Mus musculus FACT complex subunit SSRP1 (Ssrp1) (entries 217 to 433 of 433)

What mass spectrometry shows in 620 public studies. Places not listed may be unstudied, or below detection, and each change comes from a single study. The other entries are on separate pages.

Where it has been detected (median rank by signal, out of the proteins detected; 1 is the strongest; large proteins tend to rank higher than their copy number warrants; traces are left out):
- lung: #1900 of 5800 (15 studies, middle half 1400 to 2400)
- cortical astrocytes: #2000 of 6500 (1 study)
- retina: #1700 of 4500 (10 studies, middle half 1300 to 2200)
- brain endothelial cells: #1900 of 5500 (3 studies, 1700 to 1900)
- thalamus: #2400 of 8800 (1 study)
- Paneth cells: #1700 of 4600 (1 study)
- skin: #1300 of 2600 (4 studies, 1100 to 1700)
- frontal cortex: #1900 of 5400 (2 studies, 910 to 2900)
- dentate gyrus granule cell layer: #1600 of 3700 (1 study)
- alveolar type 2 cells: #1600 of 3700 (1 study)
- hippocampal neurons: #2200 of 7300 (2 studies, 2200 to 2300)
- TtT/GF cells: #1200 of 2000 (1 study)
- liver endothelial cells: #1700 of 4100 (1 study)
- glomerulus: #1700 of 4200 (5 studies, 1600 to 2600)
- RIL-175 cells: #1200 of 1900 (1 study)
- colon: #1700 of 3900 (9 studies, middle half 1500 to 2100)
- cerebellum: #2200 of 6300 (6 studies, 1000 to 2900)
- synovial fluid cells: #1500 of 3100 (1 study)
- Hoxb8-derived neutrophils: #1700 of 3900 (1 study)
- colon absorptive progenitor cells: #1100 of 1600 (1 study)
- hepatocytes: #1900 of 4900 (4 studies, 1100 to 4400)
- subcutaneous white adipose tissue: #2300 of 7100 (2 studies, 2000 to 2700)
- 3T3-L1 adipocytes: #1500 of 3000 (1 study)
- calvarial osteoblasts: #2000 of 4800 (1 study)
- cancer-associated fibroblasts: #2100 of 5500 (1 study)
- epididymal white adipose tissue: #2200 of 6200 (3 studies, 2000 to 3300)
- gonadal white adipocytes: #2500 of 7600 (1 study)
- Paneth cells (Mus musculus with Salmonella enterica): #2000 of 4600 (1 study)
- cerebral cortex: #2400 of 6600 (9 studies, middle half 2300 to 3200)
- cecum: #1900 of 4200 (1 study)
- Hoxb8-derived macrophages: #2000 of 4300 (1 study)
- cardiomyocytes: #2300 of 5800 (2 studies, 2100 to 2400)
- muscle: #1800 of 3500 (1 study)
- brain: #2400 of 6000 (27 studies, middle half 2000 to 3100)
- intestinal epithelial cells: #2700 of 7300 (1 study)
- aortic root: #1600 of 2400 (1 study)
- gonadal adipose tissue: #2600 of 6400 (1 study)
- midbrain: #2300 of 5100 (1 study)
- liver: #2400 of 5500 (59 studies, middle half 2000 to 2600)
- granulosa cells: #1900 of 3200 (1 study)
- adipose tissue: #2700 of 6500 (1 study)
- hippocampus: #2500 of 5800 (17 studies, middle half 2400 to 3400)
- diaphragm: #2600 of 6100 (1 study)
- prefrontal cortex: #2600 of 6200 (3 studies, 2500 to 2700)
- kidney: #2600 of 5800 (15 studies, middle half 2100 to 2700)
- dorsal root ganglion: #3000 of 7900 (3 studies, 2600 to 3600)
- heart: #2400 of 4900 (11 studies, middle half 1900 to 3100)
- skeletal muscle: #2600 of 5600 (4 studies, 2100 to 5200)
- visceral adipose tissue: #2800 of 6300 (2 studies, 2100 to 3400)
- sciatic nerve: #2900 of 6700 (4 studies, 2400 to 3700)
- brown adipose tissue: #2700 of 5600 (6 studies, 210 to 3600)
- subcutaneous adipose tissue: #2800 of 6200 (2 studies, 2200 to 3500)
- sperm: #2500 of 4700 (2 studies, 2000 to 3000)
- heart left ventricle: #2600 of 5100 (1 study)
- aorta: #2400 of 4400 (3 studies, 2100 to 3000)
- olfactory bulb: #2300 of 3600 (3 studies, 1800 to 2300)
- striatum: #3100 of 6500 (5 studies, 1900 to 3900)
- left ventricle: #2700 of 5000 (2 studies, 2700 to 2800)
- hippocampal graft (Homo sapiens with Mus musculus): #3600 of 7600 (1 study)
- cortico-hippocampal neurons: #2600 of 4000 (1 study)
- hippocampal CA pyramidal cell layer: #2600 of 3800 (1 study)
- hypothalamus: #3500 of 6700 (4 studies, 3300 to 4300)
- spinal cord: #3200 of 5400 (2 studies, 2300 to 4100)
- nucleus accumbens: #3200 of 5400 (1 study)
- cultured hippocampal neurons: #2900 of 4400 (1 study)
- embryonic cerebral cortex: #3500 of 6200 (2 studies, 3300 to 3700)
- kidney tubules: #3900 of 6100 (2 studies, 3700 to 4100)

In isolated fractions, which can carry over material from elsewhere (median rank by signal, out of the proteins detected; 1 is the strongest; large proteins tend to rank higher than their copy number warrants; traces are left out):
- embryonic stem cells, mitotic chromosomes: #10 of 3100 (1 study)
- embryonic fibroblasts, chromatin gradient fraction 3: #43 of 990 (1 study)
- embryonic stem cells, chromatin: #87 of 3400 (6 studies, 67 to 620)
- epiblast stem cells, chromatin: #110 of 4000 (1 study)
- embryonic fibroblasts, chromatin gradient fraction 4: #81 of 1900 (1 study)
- early differentiated embryonic stem cells, chromatin: #120 of 4200 (1 study)
- liver, pericentric heterochromatin: #120 of 2100 (1 study)
- embryonic fibroblasts, chromatin gradient fraction 2: #120 of 1900 (1 study)
- brain, pericentric heterochromatin: #160 of 2800 (1 study)
- brain, RNA-bound proteins (XRNAX): #91 of 670 (1 study)
- embryonic stem cells, nucleus: #230 of 4200 (3 studies, 110 to 260)
- embryonic stem cells, nuclear extract: #220 of 3200 (2 studies, 160 to 280)
- iKras PDAC cells, RNA-bound proteins (OOPS interface): #200 of 2200 (1 study)
- leptotene/zygotene spermatocytes, chromatin: #190 of 1700 (1 study)
- brain, nucleus: #290 of 3100 (1 study)
- pachytene/diplotene/diakinesis spermatocytes, chromatin: #290 of 2000 (1 study)
- forebrain excitatory neurons, nucleus: #330 of 2100 (1 study)
- MIN6 cells, extracellular vesicles: #250 of 1100 (1 study)
- bone marrow-derived dendritic cells, phagosomes: #370 of 2300 (1 study)
- C2C12 cells, nucleus: #610 of 5800 (1 study)
- small intestinal epithelial cells, cytosol: #560 of 4900 (1 study)
- pluripotent stem cells, chromatin: #610 of 5600 (1 study)
- mesothelial cells, cytosol: #540 of 4200 (1 study)
- embryonic stem cells, cytosol: #520 of 3300 (1 study)
- liver, nucleus: #490 of 2800 (1 study)
- C2C12 cells, cytoplasm: #790 of 6900 (1 study)
- stem cells, chromatin: #680 of 4300 (1 study)
- bone marrow neutrophils, neutrophil extracellular traps (Mus musculus with SFTS virus): #700 of 4200 (1 study)
- pancreatic cancer cells, culture medium: #590 of 2800 (1 study)
- bone marrow, cytoplasm: #960 of 7300 (1 study)
- pancreas, soluble fraction: #720 of 4000 (1 study)
- liver, extracellular matrix: #610 of 2800 (1 study)
- neocortex, polysomes: #510 of 2000 (1 study)
- dermal microvascular endothelial cells, extracellular vesicles: #680 of 3300 (1 study)
- hepatic stellate cells, cytosol: #670 of 3100 (1 study)
- SCLC cells, extracellular vesicles: #590 of 2300 (1 study)
- MH-S cells, extracellular vesicles: #960 of 4300 (1 study)
- retina outer nuclear layer, outer nuclear layer: #840 of 3200 (1 study)
- bone marrow neutrophils, neutrophil extracellular traps: #1000 of 4600 (1 study)
- primary myoblasts, cytoplasm: #970 of 3800 (1 study)
- liver, nuclear extract: #1300 of 6500 (1 study)
- T-cell blasts, exosomes: #990 of 3500 (1 study)
- cancer-associated fibroblasts, culture medium: #1000 of 3400 (1 study)
- embryonic fibroblasts, membranes: #1100 of 3700 (1 study)
- bone marrow, membranes: #1800 of 8500 (1 study)
- lung, nuclear extract: #1800 of 7400 (1 study)
- gonadal white adipocytes, culture medium: #1700 of 6900 (1 study)
- small intestinal epithelial cells, membranes: #1700 of 6400 (1 study)
- mesothelial cells, membranes: #1700 of 6000 (1 study)
- kidney, nuclear extract: #2000 of 7200 (1 study)
- brain microvessels, microvascular fragments: #2300 of 9100 (1 study)
- cerebral cortex, synaptoneurosomes: #2300 of 8600 (1 study)

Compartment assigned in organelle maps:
- chromatin: kidney, liver
- nucleus, including nuclear pore complex: cortical neurons

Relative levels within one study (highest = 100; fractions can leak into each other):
- thymus 100, spleen 32
- microglia 100, BV-2 cells 56, cultured microglia 39
- large intestine 100, small intestine 96, stomach 73, liver 71, down to skeletal muscle 28
- paw skin 100, dorsal root ganglion 36, sciatic nerve 22, dorsal spinal cord 20
- fractions of neural stem cells: nucleus 100, cytosol 44, whole 14
- cerebellum 100, olfactory bulb 79, septum 54, tectum 54, down to striatum 46
- fractions of 4T1 cells: small extracellular vesicles 100, blebbisomes 44, large extracellular vesicles 39, 2800 g pellet 38, down to motile vesicles 9

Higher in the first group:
- Lactobacillus reuteri lysate vs untreated, day 8 of differentiation — 3T3-L1 adipocytes differentiated in culture — 1.6-fold (n=4)
- blastocyst vs full-grown oocyte — blastocysts from C57BL/6J female x PWK/PhJ male mice, cultured in vitro from 8-cell embryos vs full-grown oocytes of C57BL/6J female mice — 2.9-fold (n=2)
- M1 polarisation vs M0, wild-type macrophages — conditioned medium (secretome) of cultured wild-type mouse bone marrow-derived macrophages — 2-fold (n=4)
- Yamanaka factor induction (i4F-NES) vs control — cortex of E15.5 mouse embryos — 1.6-fold (n=4)
- 4 weeks high-fat diet then 4 weeks chow vs 8 weeks regular chow — epididymal visceral white adipose tissue of mice — 1.6-fold (n=5)
- unilateral ureteral obstruction vs sham operation — kidney of adult mice — 1.9-fold (n=5)
- IFN-γ activation vs resting — phagosomes isolated from RAW264.7 mouse macrophages — quantified only in IFN-γ (n=3)
- Pkp2 conditional knockout vs control — right ventricle of mice — 1.7-fold (n=5)
- spared nerve injury vs sham surgery, 14 days after — sciatic nerve of 4-week-old male mice — 1.6-fold (n=6)
- activated (CD11a-positive) vs control (CD11a-negative) CD4+ T cells, in P2rx7 knockout mice — flow-sorted splenic CD4+ T cells from Plasmodium chabaudi-infected mice at day 6 of infection — 1.6-fold (n=3)

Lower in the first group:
- 4 weeks vs 1 week of age — brain of C57BL/6J mice — 2.1-fold (n=9)
- day 4 neutrophils vs day 0 progenitors, control cells — neutrophils differentiated from mouse Hoxb8 cells for 4 days vs mouse Hoxb8 cell-derived progenitors, before differentiation — 2.6-fold (n=3)
- high-fat diet-induced obesity vs chow-fed control — inguinal white adipose tissue of adult male C57BL/6J mice — 3.4-fold (n=5)
- differentiated enterocyte-like state (Wnt inhibition with IWP-2) vs crypt-like state (Wnt stimulation with CHIR99021) — mini-gut organoids grown from mouse Lgr5+ intestinal stem cells in Matrigel — 1.6-fold (n=3)
- differentiated (Wnt inhibition, IWP-2) vs crypt-like (Wnt stimulation, CHIR99021) — mini-gut organoids grown in Matrigel from mouse Lgr5+ intestinal stem cells — 1.6-fold (n=3)
- 4 weeks vs 1 week of age — kidney of C57BL/6J mice — 2.4-fold (n=10)
- Slc33a1 knockout with empty vector vs Slc33a1 cDNA add-back — Slc33a1 knockout KPK mouse lung cancer cells — 1.4-fold (n=3)
- IgE and IL-4 vs untreated — cultured primary mouse mast cells — 1.5-fold (n=4)
- 4F mini-oocytes (day 21) vs in vivo fully grown oocytes — oocyte-like cells (mini-oocytes) induced in culture from mouse embryonic stem cells vs fully grown oocytes collected from ovaries of mice — 2.5-fold (n=3)
- 8F mini-oocytes (day 21) vs in vivo fully grown oocytes — oocyte-like cells (mini-oocytes) induced in culture from mouse embryonic stem cells vs fully grown oocytes collected from ovaries of mice — 2.8-fold (n=3)
- valinomycin with oleic acid vs valinomycin alone — mouse NIH-3T3 fibroblasts — quantified only in Valinomycin (n=3)
- postnatal day 5 vs day 2 — oocytes isolated from mouse ovaries — 1.9-fold (n=6)
- beta-cell Vps41 knockout vs floxed control — pancreatic islets of female mice — 1.6-fold (n=3)

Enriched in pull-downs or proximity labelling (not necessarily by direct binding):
- EdU pulse vs DMSO control, harvested immediately — streptavidin pull-downs of EdU-labelled DNA-bound proteins from murine polyomavirus-infected C57 mouse embryonic fibroblasts — 9.4-fold (n=5)
- EdU pulse-chase (2 h) vs DMSO control with 2 h chase — streptavidin pull-downs of EdU-labelled DNA-bound proteins from murine polyomavirus-infected C57 mouse embryonic fibroblasts — 9.5-fold (n=5)
- CBX1 reader-BASU pull-down vs nuclear BASU alone — streptavidin pull-downs of nuclear lysates from mouse embryonic stem cells expressing BASU-tagged constructs — 2.1-fold (n=4)
- flow-sorted mitotic chromosomes vs mitotic lysate pellet — mitotic lysate pellet of metaphase-arrested mouse E14Tg2a embryonic stem cells — 7.6-fold (n=3)
- FLAG-Eif4a2 isoform 1 pull-down vs empty FLAG vector — anti-FLAG pull-downs from Eif4a2-knockout mouse embryonic stem cells — quantified only in Eif4a2 iso1 (n=3)
- wild-type Morc3-3xFLAG rescue pull-down vs untagged control pull-down — anti-FLAG pull-downs from crosslinked chromatin of mouse embryonic stem cells — quantified only in Morc3 wt rescue (n=3)
- biotin-MBD2a pull-down vs control pull-down — streptavidin pull-downs from nuclear extracts of mouse embryonic stem cells — 4.6-fold (n=3)
- EU-labelled vs no-EU control, 0 h of NANOG degradation — EU-RNA click-chemistry pull-downs from mouse embryonic stem cells — quantified only in EU 0 h (n=3)
- ADNP2-Avi-3xFLAG pull-down vs untagged parental control — streptavidin pull-downs from mouse embryonic stem cells — 3.1-fold (n=3)
- ADNP-FKBP-3xFLAG-Avi pull-down vs untagged parental control — streptavidin pull-downs from mouse embryonic stem cells — 2.8-fold (n=3)
- EGFP-Fis1 pull-down vs EGFP-OMP25 pull-down — anti-GFP pull-downs from mouse fibroblasts expressing EGFP-tagged bait — quantified only in Fis1 bait (n=3)
- HRP-coated E. coli phagosome labeling vs unlabeled E. coli control — phagosome lumen proximity-labeling pull-downs from immortalized mouse bone marrow-derived macrophages — 2.9-fold (n=3)
- pSer2-RNAPII pull-down vs IgG control — anti-pSer2-RNAPII immunoprecipitates from mouse embryonic fibroblasts vs anti-IgG control immunoprecipitates from mouse embryonic fibroblasts — quantified only in pSer2-RNAPII IP (n=3)
- MCM2-TurboID pull-down vs control — streptavidin pull-downs of biotinylated proteins from S-phase synchronized mouse NIH3T3 cells — 8.6-fold (n=2)
- POLE3-TurboID pull-down vs control — streptavidin pull-downs of biotinylated proteins from S-phase synchronized mouse NIH3T3 cells — 14-fold (n=2)
- FLAG-Trnp1 pull-down vs untagged Trnp1 control — anti-FLAG pull-downs from nuclear extracts of mouse P19 cells expressing Trnp1 — 2.9-fold (n=3)

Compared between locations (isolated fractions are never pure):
- MoVes vs small EVs — extracellular vesicles from mouse 4T1 breast cancer cells — 10-fold lower (n=3)
- MoVes vs large EVs — extracellular vesicles from mouse 4T1 breast cancer cells — 5.2-fold lower (n=3)
- brain capillary fraction vs whole brain lysate — Mus musculus — 2.6-fold higher (n=4)
- isolated brain endothelial cells vs full brain tissue — Mus musculus — 8.1-fold higher (n=4)
- cerebellum vs frontal cortex — Mus musculus — 1.7-fold higher (n=8)
- dentate gyrus granule cells vs CA pyramidal cells — Mus musculus — 2.8-fold higher (n=2)
- dorsal spinal cord vs dorsal root ganglia — Mus musculus — 1.7-fold lower (n=6)
- BFP-positive vs reporter-negative cells — FACS-sorted cells from mouse embryonic stem cell-derived gastruloids — 1.6-fold lower (n=3)
- crypt region (Paneth cell-enriched) vs smooth muscle — laser-capture microdissected regions of mouse small intestine — 3.3-fold higher (n=3)
- villi vs crypts, both pair-fed — Mus musculus — 2.1-fold lower (n=7)
- kidney vs liver, ZT4 — Mus musculus nuclear extract — 1.9-fold lower (n=3)
- liver vs brain — Mus musculus — 1.3-fold higher (n=2)
- pericentric heterochromatin vs whole nuclei, liver — Mus musculus liver — 27-fold higher (n=3)
- lung vs liver, ZT7 — Mus musculus nuclear extract — 2.1-fold lower (n=3)
- nucleus vs whole cell input — mouse neural stem cells — 6.7-fold higher (n=4)
- nucleus vs cytosol — mouse neural stem cells — 2.2-fold higher (n=4)
- outer nuclear layer vs photoreceptor segments, in control mice — Mus musculus — 11-fold higher (n=6)
- epithelial cell-enriched fraction vs whole jejunum tissue — Mus musculus — 1.5-fold lower (n=9)
- TIS vs parental cell lysate — Mus musculus T-cell blasts — 3.2-fold lower (n=3)
- exosomes vs parental cell lysate — Mus musculus T-cell blasts — 3.8-fold lower (n=3)
- TIS vs parental cell lysate — Mus musculus T-cell blasts — 4.9-fold lower (n=3)
- exosomes vs parental cell lysate — Mus musculus T-cell blasts — 3.2-fold lower (n=3)
- thymus vs spleen — Mus musculus — 2.7-fold higher (n=3)

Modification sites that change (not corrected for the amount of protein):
- S535 and/or S536 phosphorylation (Q08943): pilocarpine-induced status epilepticus vs mock treatment, both 4 h after, diazepam given to both — hippocampus of adult male C57BL/6N mice — 5.6-fold higher (n=4)
- S621 phosphorylation (Q08943): HBSS starvation (1 h) vs fed DMEM, in ULK1-re-expressing cells — ULK1/ULK2 double knockout mouse embryonic fibroblasts — 2.2-fold lower (n=5)
- S657 phosphorylation (Q08943): ruxolitinib and EPO vs EPO alone, wild-type JAK2 — mouse Ba/F3 pro-B cells expressing JAK2 — 3.5-fold lower (n=4)
- S657 phosphorylation (Q08943): etoposide (0.5 µM, 4 h) vs untreated — mouse embryonic stem cells grown in SILAC medium — 1.5-fold lower (n=2)
- S657 phosphorylation (Q08943): day 3 vs day 1 after plating, wild-type Erk1 — mouse NIH3T3 cell clones stably expressing human Erk1 — 2.2-fold lower (n=3)
- S657 phosphorylation (Q08943): day 3 vs day 1 after plating, Erk1 R84H — mouse NIH3T3 cell clones stably expressing human Erk1 — 1.7-fold lower (n=3)
- S659 phosphorylation (Q08943): ruxolitinib and EPO vs EPO alone, wild-type JAK2 — mouse Ba/F3 pro-B cells expressing JAK2 — 1.8-fold lower (n=4)
- S659 phosphorylation (Q08943): HBSS starvation (1 h) vs fed DMEM, in ULK1-re-expressing cells — ULK1/ULK2 double knockout mouse embryonic fibroblasts — 1.6-fold lower (n=5)
- S659 phosphorylation (Q08943): 450 mOsm/l medium vs 350 mOsm/l control, both at 37 °C — quiescent primary lung fibroblasts from mice, grown to confluence in culture — 1.7-fold lower (n=2)
- S659 phosphorylation (Q08943): 32 °C vs 37 °C, both in 350 mOsm/l medium — quiescent primary lung fibroblasts from mice, grown to confluence in culture — 2.7-fold lower (n=2)
- S659 phosphorylation (Q08943): day 3 vs day 1 after plating, wild-type Erk1 — mouse NIH3T3 cell clones stably expressing human Erk1 — 2.3-fold lower (n=3)
- S659 phosphorylation (Q08943): day 3 vs day 1 after plating, Erk1 R84H — mouse NIH3T3 cell clones stably expressing human Erk1 — 2.3-fold lower (n=3)
- S667 phosphorylation (Q08943): JAK2 V617F vs wild-type JAK2, both untreated — mouse Ba/F3 pro-B cells expressing JAK2 — quantified only in WT untreated (n=4)
- S667 phosphorylation (Q08943): EPO vs untreated, wild-type JAK2 — mouse Ba/F3 pro-B cells expressing JAK2 — 2.6-fold higher (n=4)
- S667 phosphorylation (Q08943): ruxolitinib and EPO vs EPO alone, wild-type JAK2 — mouse Ba/F3 pro-B cells expressing JAK2 — 4.4-fold lower (n=4)
- S667 phosphorylation (Q08943): HBSS starvation (1 h) vs fed DMEM, in ULK1-re-expressing cells — ULK1/ULK2 double knockout mouse embryonic fibroblasts — 3.6-fold lower (n=5)
- S667 phosphorylation (Q08943): 72 h of epiblast-like cell induction vs untreated — mouse embryonic stem cells (E14TG2a) differentiated towards epiblast-like cells — 3.2-fold higher (n=4)
- S668 phosphorylation (Q08943): JAK2 V617F vs wild-type JAK2, both untreated — mouse Ba/F3 pro-B cells expressing JAK2 — quantified only in WT untreated (n=4)
- S668 phosphorylation (Q08943): 32 °C vs 37 °C, both in 350 mOsm/l medium — quiescent primary lung fibroblasts from mice, grown to confluence in culture — 2.1-fold higher (n=2)
- S671 phosphorylation (Q08943): EPO vs untreated, wild-type JAK2 — mouse Ba/F3 pro-B cells expressing JAK2 — quantified only in WT EPO (n=4)
- S672 phosphorylation (Q08943): EPO vs untreated, wild-type JAK2 — mouse Ba/F3 pro-B cells expressing JAK2 — 2.2-fold higher (n=4)
- S672 phosphorylation (Q08943): HBSS starvation (1 h) vs fed DMEM, in ULK1-re-expressing cells — ULK1/ULK2 double knockout mouse embryonic fibroblasts — 2.7-fold lower (n=5)
- S672 phosphorylation (Q08943): 72 h of epiblast-like cell induction vs untreated — mouse embryonic stem cells (E14TG2a) differentiated towards epiblast-like cells — 10-fold higher (n=4)
- S672 phosphorylation (Q08943): 32 °C vs 37 °C, both in 350 mOsm/l medium — quiescent primary lung fibroblasts from mice, grown to confluence in culture — 1.4-fold higher (n=2)
- S673 phosphorylation (Q08943): EPO vs untreated, wild-type JAK2 — mouse Ba/F3 pro-B cells expressing JAK2 — 2-fold higher (n=4)
- S673 phosphorylation (Q08943): Ybx1 shRNA knockdown vs non-targeting shRNA — mouse Ba/F3 pro-B cells expressing JAK2 V617F — quantified only in Ybx1 knockdown (n=4)
- S673 phosphorylation (Q08943): 72 h of epiblast-like cell induction vs untreated — mouse embryonic stem cells (E14TG2a) differentiated towards epiblast-like cells — 9.5-fold higher (n=4)